Unk (RING finger protein unkempt homolog), Mus musculus

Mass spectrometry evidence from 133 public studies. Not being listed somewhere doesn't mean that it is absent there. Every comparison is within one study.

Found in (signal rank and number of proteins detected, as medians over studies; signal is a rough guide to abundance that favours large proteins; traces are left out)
- posterior presomitic mesoderm [no. 720 of 7400 (1 study)]
- anterior presomitic mesoderm [no. 1300 of 7500 (1 study)]
- spinal cord stem cell cultures [no. 1300 of 7700 (1 study)]
- somites [no. 1400 of 7500 (1 study)]
- mini-oocytes [no. 2000 of 6000 (1 study)]
- reticulocytes [no. 1200 of 2000 (1 study)]
- bone marrow inflammatory monocytes [no. 2300 of 6700 (1 study)]
- full-grown oocytes [no. 1800 of 4200 (1 study)]
- colon epithelial cells [no. 2600 of 7700 (1 study)]
- liver sinusoidal endothelial cells [no. 2400 of 6500 (1 study)]
- blood progenitor cells [no. 3000 of 8300 (1 study)]
- cortical neurons (Mus musculus with West Nile virus) [no. 2300 of 4800 (1 study)]
- brain endothelial cells [no. 2500 of 5500 (1 study)]
- activated CD4+ T cells [no. 2400 of 4600 (2 studies, 1900 to 3000)]
- naive CD4+ T cells [no. 2300 of 3800 (1 study)]
- cortical neurons [no. 2900 of 6200 (4 studies, 2300 to 4000)]
- microglia [no. 3000 of 6700 (4 studies, 2800 to 5000)]
- neuroblastoma tumor [no. 3500 of 8200 (2 studies, 2700 to 4200)]
- striatum [no. 3500 of 7800 (3 studies, 2200 to 3900)]
- mast cells [no. 3200 of 6600 (1 study)]
- preMegE bone marrow progenitors [no. 2600 of 4200 (1 study)]
- retina [no. 3500 of 7300 (3 studies, 1900 to 4800)]
- spermatogonia [no. 2800 of 4600 (1 study)]
- brain [no. 3700 of 7600 (5 studies, 1000 to 4700)]
- hippocampus [no. 3400 of 6500 (3 studies, 2000 to 5400)]
- B16-F10 cells [no. 3700 of 7400 (1 study)]
- peritoneal mast cells [no. 2900 of 4700 (1 study)]
- Th2 cells [no. 3700 of 7200 (2 studies, 3400 to 3900)]
- cerebellum [no. 3600 of 6700 (2 studies, 3000 to 4200)]
- naive CD8+ T cells [no. 2900 of 4300 (1 study)]
- heart [no. 3100 of 4900 (1 study)]
- B cells [no. 3600 of 6800 (2 studies, 3300 to 3900)]
- embryonic cerebral cortex [no. 3400 of 6200 (2 studies, 3100 to 3800)]
- embryonic stem cells [no. 3300 of 5600 (6 studies, 2000 to 4600)]
- preCFU-E bone marrow progenitors [no. 3000 of 4400 (1 study)]
- kidney tubules [no. 3600 of 6600 (1 study)]
- embryonic fibroblasts [no. 3800 of 6900 (5 studies, 3000 to 5900)]
- diaphragm [no. 3600 of 6100 (1 study)]
- mIMCD-3 cells [no. 3300 of 5100 (2 studies, 2900 to 3700)]
- lymph node T cells [no. 3900 of 7000 (1 study)]
- glomeruli [no. 4600 of 9700 (1 study)]
- embryo head [no. 4100 of 7400 (1 study)]
- bEnd.3 cells [no. 3500 of 5600 (1 study)]
- peritoneal exudate cells [no. 3300 of 4700 (1 study)]
- Hoxb8 progenitor cells [no. 3300 of 4800 (1 study)]
- CD8+ T cells [no. 4200 of 7700 (5 studies, 3700 to 5000)]
- testis [no. 4800 of 9600 (2 studies, 4400 to 5200)]
- ovary [no. 4300 of 7900 (1 study)]
- AML cells [no. 3700 of 5600 (1 study)]
- cultured microglia [no. 4100 of 7000 (1 study)]
- gastruloids [no. 3700 of 5500 (1 study)]
- bone marrow-derived macrophages [no. 4400 of 7800 (1 study)]
- cerebral cortex [no. 4100 of 6700 (4 studies, 3600 to 5900)]
- NSC-34 cells [no. 4000 of 6300 (1 study)]
- forebrain [no. 4400 of 7600 (1 study)]
- liver [no. 4200 of 6800 (4 studies, 2700 to 5700)]
- BMA3.1A7 cells [no. 3800 of 5500 (1 study)]
- Ba/F3 cells [no. 4000 of 5700 (1 study)]
- pancreatic cancer cells [no. 4400 of 7100 (1 study)]
- CD4+ T cells [no. 4500 of 7100 (6 studies, 3100 to 5200)]
- thalamus [no. 5000 of 8800 (1 study)]
- spinal cord [no. 4500 of 6900 (1 study)]
- prefrontal cortex [no. 4300 of 6200 (1 study)]
- spleen [no. 5100 of 8600 (3 studies, 3000 to 5600)]
- thymus [no. 5000 of 8000 (1 study)]
- MutuDC cells [no. 4500 of 6400 (1 study)]
- T cells [no. 4600 of 6800 (2 studies, 4200 to 5000)]
- primary neurons [no. 5500 of 9200 (1 study)]
- lung [no. 5100 of 8000 (2 studies, 4300 to 6000)]
- C2C12 cells [no. 4900 of 7200 (1 study)]
- hepatoma cells [no. 5300 of 8600 (1 study)]
- fibroblasts [no. 5200 of 7900 (1 study)]
- pancreas [no. 5200 of 7900 (1 study)]
- ML-1 cells [no. 4900 of 7100 (1 study)]
- kidney glomerulus [no. 5500 of 8800 (1 study)]
- kidney [no. 6200 of 11000 (1 study)]
- MIN6 cells [no. 5600 of 8300 (1 study)]
- subcutaneous adipose tissue [no. 5800 of 8700 (1 study)]
- visceral adipose tissue [no. 5900 of 8700 (1 study)]

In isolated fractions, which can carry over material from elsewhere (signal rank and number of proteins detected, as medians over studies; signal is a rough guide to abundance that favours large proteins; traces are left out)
- striatum, synaptosomes [no. 2200 of 7800 (1 study)]

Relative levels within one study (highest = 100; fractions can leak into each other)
- microglia 100, cultured microglia 36, BV-2 cells 9
- fractions of neural stem cells: cytosol 100, whole 65, nucleus 19
- posterior presomitic mesoderm 100, anterior presomitic mesoderm 43, somites 33

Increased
- DSS colitis day 10 vs healthy — decellularized extracellular matrix of colon from mice — 1.8× (n=5)
- Clpp knockout vs control, both with non-targeting siRNA — immortalized mouse embryonic fibroblasts — quantified only in CLPP KO (n=3)
- 96 h vs 0 h — mouse embryonic stem cell-derived gastruloids — 1.6× (n=3)
- ethanol vs untreated, in wild-type cells — mouse kidney medullary (KM) cells — quantified only in WT EtOH (n=3)
- Ndufs4 knockout vs non-targeting control — allograft tumors of mouse melanoma cells grown in C57BL/6 mice — 1.3× (n=4)
- 8F mini-oocytes (day 21) vs in vivo fully grown oocytes — oocyte-like cells (mini-oocytes) induced in culture from mouse embryonic stem cells vs fully grown oocytes collected from ovaries of mice — 1.5× (n=3)
- Pkp2 conditional knockout vs control — right ventricle of mice — 1.4× (n=5)

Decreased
- LPS + IL-4 stimulation vs naive — primary B cells from mouse lymph nodes, activated in culture — 1.7× (n=3)
- wild-type C. rodentium-attached cells (6 dpi) vs uninfected — EpCAM+ colonic epithelial cells sorted from distal colon of C57BL/6 mice — 1.5× (n=3)
- CRM12 C. rodentium-attached cells (6 dpi) vs uninfected — EpCAM+ colonic epithelial cells sorted from distal colon of C57BL/6 mice — 1.5× (n=3)
- C. rodentium-attached vs non-attached cells, wild-type infection at 6 dpi — EpCAM+ colonic epithelial cells sorted from distal colon of C57BL/6 mice — 1.5× (n=3)
- lysolecithin lesion at 14 dpi vs no injection — corpus callosum of mice — quantified only in 0 dpi control (n=5)
- CYLD-deficient vs wild-type, day 3 of reprogramming — mouse embryonic fibroblasts and early iPSC colonies during reprogramming with Yamanaka factors — quantified only in WT day 3 (n=3)
- dTAG-V1 (24 h) vs DMSO — ZFP143-FKBP knock-in E14 mouse embryonic stem cells — 2.3× (n=4)
- 24 h 2D culture of primary hepatocytes vs whole liver — primary hepatocytes isolated from liver of adult male C57BL/6NTac mice and 2D-cultured vs liver of adult male C57BL/6NTac mice — quantified only in Liver (n=8)
- zygotene vs leptotene spermatocytes — sorted male germ cells from mouse testis — 4.1× (n=3)
- early diplotene vs late pachytene spermatocytes — sorted male germ cells from mouse testis — quantified only in Late pachytene (n=3)

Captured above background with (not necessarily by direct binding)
- UV cross-linked vs non-cross-linked, R6/2 model — RNA-bound peptides from brain cells of 12-week-old wild-type and R6/2 Huntington's disease model mice — quantified only in HD UV (n=5)
- NET RNA probe pull-down vs FLUC RNA probe pull-down — lysates of differentiated mouse CAD cells — quantified only in CAD NET (n=4)
- Myc-BirA*-TRIM67 deltaRING pull-down vs Myc-BirA* alone — streptavidin pull-downs of biotinylated proteins from cultured mouse embryonic cortical neurons — 3.8× (n=2)
- Homer1 intrabody-TurboID vs control TurboID — biotinylated proteins captured from hippocampal CA1 pyramidal neurons of mice — 5.3× (n=4)
- NET RNA probe pull-down vs FLUC RNA probe pull-down — lysates of differentiated mouse Neuro-2a cells — 13× (n=4)
- TRAK RNA probe pull-down vs FLUC RNA probe pull-down — lysates of differentiated mouse Neuro-2a cells — 16× (n=4)
- wild-type SFPQ pull-down vs empty vector — co-immunoprecipitations from mouse N2A cells expressing HA-tagged human SFPQ variants or empty vector — 3× (n=4)
- altSFPQ pull-down vs empty vector — co-immunoprecipitations from mouse N2A cells expressing HA-tagged human SFPQ variants or empty vector — 3.4× (n=4)
- NLS-truncated SFPQ pull-down vs empty vector — co-immunoprecipitations from mouse N2A cells expressing HA-tagged human SFPQ variants or empty vector — 3.4× (n=4)
- RNA:ISD hybrid vs single-stranded ISD DNA — nucleic acid affinity pull-downs from lysates of mouse RAW 264.7 macrophages — quantified only in RNA:DNA hybrid (n=4)

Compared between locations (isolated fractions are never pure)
- isolated brain endothelial cells vs full brain tissue — Mus musculus — 3.1× lower (n=4)
- kidney vs brain — Mus musculus — 1.6× lower (n=2)
- nucleus vs whole cell input — mouse neural stem cells — 3× lower (n=4)
- nucleus vs cytosol — mouse neural stem cells — 4.8× lower (n=4)
- posterior PSM vs anterior PSM — Mus musculus — 2.2× higher (n=3)

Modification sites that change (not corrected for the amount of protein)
- S240 phosphorylation (Q8BL48): JAK2 V617F vs wild-type JAK2, both untreated — mouse Ba/F3 pro-B cells expressing JAK2 — quantified only in WT untreated (n=4)
- S240 phosphorylation (Q8BL48): Fgfr2 lacking exon 18 fused to Bicc1 vs full-length Fgfr2 fused to Bicc1 — mouse NMuMG mammary epithelial cells stably expressing the indicated construct — 2.1× lower (n=3)
- S378 phosphorylation (Q8BL48): insulin stimulation vs no insulin, both untreated — 3T3-L1 adipocytes differentiated in culture from fibroblasts — 2.5× higher (n=4)
- S378 phosphorylation (Q8BL48): insulin (100 nM, 10 min) vs no insulin, in control cells — mouse 3T3-L1 adipocytes differentiated in culture — 4.3× higher (n=6)
- S378 phosphorylation (Q8BL48): chronic insulin vs untreated, both insulin-stimulated — mouse 3T3-L1 adipocytes differentiated in culture — 2.6× lower (n=4)
- S378 phosphorylation (Q8BL48): quizartinib (24 h) vs untreated — mouse Ba/F3 cells expressing FLT3-ITD with the insertion in the juxtamembrane domain — 1.8× lower (n=4)
- S384 phosphorylation (Q8BL48): insulin (100 nM, 10 min) vs no insulin, in dexamethasone-treated cells — mouse 3T3-L1 adipocytes differentiated in culture — 6.9× higher (n=4)
- S385 phosphorylation (Q8BL48): insulin (100 nM, 10 min) vs no insulin, in control cells — mouse 3T3-L1 adipocytes differentiated in culture — 2.3× higher (n=6)
- S385 phosphorylation (Q8BL48): insulin (100 nM, 10 min) vs no insulin, in dexamethasone-treated cells — mouse 3T3-L1 adipocytes differentiated in culture — 1.6× higher (n=4)
- S385 phosphorylation (Q8BL48): insulin (100 nM, 10 min) vs no insulin, in TNF-treated cells — mouse 3T3-L1 adipocytes differentiated in culture — 2.1× higher (n=4)
- S385 phosphorylation (Q8BL48): insulin (100 nM, 10 min) vs no insulin, in MPQ-treated cells — mouse 3T3-L1 adipocytes differentiated in culture — 2× higher (n=4)
- S385 phosphorylation (Q8BL48): insulin (100 nM, 10 min) vs no insulin, in antimycin A-treated cells — mouse 3T3-L1 adipocytes differentiated in culture — 1.8× higher (n=4)
- S385 phosphorylation (Q8BL48): Ybx1 shRNA knockdown vs non-targeting shRNA — mouse Ba/F3 pro-B cells expressing JAK2 V617F — 1.6× lower (n=4)